**Plasma lipid species in healthy normal-weight children and adolescents**

Fasting plasma from children and adolescents without fatty liver and with normal body mass index was profiled by targeted flow-injection mass spectrometry. The panel covers cholesteryl esters, phosphatidylcholines, sphingomyelins, lyso-PCs, glycerolipids, ceramides and carnitines. Species are given as sum compositions (total carbons and double bonds), without resolving the individual fatty acyl chains.

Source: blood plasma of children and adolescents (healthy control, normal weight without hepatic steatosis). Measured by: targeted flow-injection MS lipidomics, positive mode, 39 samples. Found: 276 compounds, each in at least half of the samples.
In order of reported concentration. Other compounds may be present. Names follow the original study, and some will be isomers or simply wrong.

CE 18:2
CE 20:4
PC 34:2
CE 18:1
PC 34:1
PC 36:2
PC 36:4
CE 22:6
PC 36:5
TG 52:3
SM 34:1
PC 38:6
PC 38:5
PC 36:3
TG 52:2
PC 38:4
CE 20:5
CE 18:3
CE 16:0
CE 22:5
TG 52:4
SM 42:2
Carnitine
CE 16:1
LPC 16:0
LPC 18:2
PC 38:7
TG 50:2
SM 36:1
LPC 18:0
PC 40:6
TG 54:4
PC 38:3
PC 40:7
LPC 18:1
SM 42:3
TG 50:1
TG 54:3
PC 36:1
TG 54:5
PC 40:9
TG 50:3
SM 40:1
SM 40:2
SM 42:1
PC O-36:4
PC 38:0
PC O-38:5
PC 32:1
PC 32:0
SM 34:2
SM 38:1
PC 34:3
PC O-36:5
PC 40:8
TG 54:6
TG 52:5
PC 40:5
SM 33:1
CAR 2:0
LPC 20:4
DG 42:1
PC O-34:3
TG 50:4
LPC 20:3
TG 48:1
PC O-34:2
SM 41:1
PC O-38:6
PC O-38:4
TG 56:7
SM 41:2
SM 38:2
SM 32:1
PC O-36:3
TG 48:2
PC 37:5
PC 35:2
SM 36:2
DG 44:3
DG O-34:1
TG 56:6
DG 36:3
PC O-40:7
PC O-34:1
DG 39:0
DG 41:1
PC O-40:8
DG 34:1
DG 36:2
PC 34:4
PC 40:4
PC 32:2
CE 17:1
PC 37:4
TG 56:8
SM 40:4;O2
SM 39:1
PC 36:6
PC O-36:6
PC O-40:6
DG 42:0
DG 38:0
Cer 42:1
PC 38:2
PC 35:3
PC 33:1
CE 19:2
TG 51:2
TG 51:3
PC O-36:2
PC O-32:0
SM 43:2
SM 35:1
DG O-36:4
PC 37:6
TG 53:3
PC 33:2
DG 36:4
LPC 22:6
PC 39:7
TG 52:6
PC 39:6
TG 54:7
PC O-32:1
PC O-40:5
PC 30:0
Cer 42:2
CE 17:0
PC 35:1
TG 48:3
SM 37:1;O2
PC 39:4
PC 42:2
TG 53:4
TG 54:2
TG 49:1
PC 44:1
PC 33:4
SM 43:1;O2
TG 52:7
PC 35:4
PC 34:5
PC 37:3
PC 42:7
LPC 16:1
TG 51:4
TG 44:1
DG O-32:2
PC O-40:4
PC O-44:5
PC O-42:5
PC 41:4
PC O-34:4
Cer 41:1
PC 33:3
PC 46:2
TG 55:8
TG 49:2
PC O-42:6
PC O-44:6
PC 42:10
DG 34:3
PC 35:5
TG 53:5
SM 36:0
PC 39:3
DG 32:2
PC O-38:3
LPC O-16:1
PC 37:2
DG 42:2
DG 32:1
PC 40:3
SM 38:3;O2
PC 44:5
PC 39:5
TG 44:4
TG 55:7
TG 44:2
PC O-40:3
PC 41:5
PC 42:4
LPC 14:0
PC 32:3
LPC 17:0
PC 44:3
TG 51:1
PC 42:6
PC 33:0
PC O-35:3
PC O-42:4
PC 40:2
PC O-34:0
SM 32:2
Cer 40:1
TG 55:9
LPC O-18:1
PC 43:6
SM 39:2
Cer 43:1
PC O-32:2
SM 44:1;O2
PC 40:1
SM 44:2;O2
PC 37:1
CE 17:2
TG 55:6
PC 42:5
PC 41:8
PC O-37:6
SM 33:2
PC 42:0
PC 31:0
PC O-32:3
DG 38:5
PC O-30:0
TG 46:2
LPC 15:0
TG 53:6
SM 30:1
SM 31:1
LPC 20:1
PC 32:6
CAR 5:0
PC 44:10
PC 44:12
TG 51:5
LPC O-17:1
LPC O-18:2
CAR 3:0
SM 31:0
PC 39:2
LPC 20:2
PC 31:3
PC O-42:3
PC 44:6
PC 41:2
PC O-36:1
TG 56:9
PC 44:7
PC 41:3
CAR 4:0
LPC 22:5
LPC 17:1
LPC O-18:0
PC O-30:2
PC 35:0
PC 29:2
PC O-35:4
PC O-44:4
PC 30:1
CAR 4:0;OH
PC 32:5
PC 32:4
PC 24:0
PC 46:1
Cer 34:1
PC 29:0
PC 27:1
PC O-42:2
Cer 38:1
PC O-33:6
PC 33:5
PC 25:0
PC 28:1
PC 31:2
PC 43:2
PC 31:1
Cer 34:0
CAR 5:1
LPC 24:0
PC 34:0
PC O-28:1
PC O-33:3
CAR 3:1

Cholesteryl linoleate (CE 18:2) heads the list, followed by CE 20:4 and PC 34:2, as expected for circulating lipoproteins. Triglycerides and sphingomyelin SM 34:1 follow at lower levels. Flow-injection measurement cannot separate isomers, so each name may include several molecular species.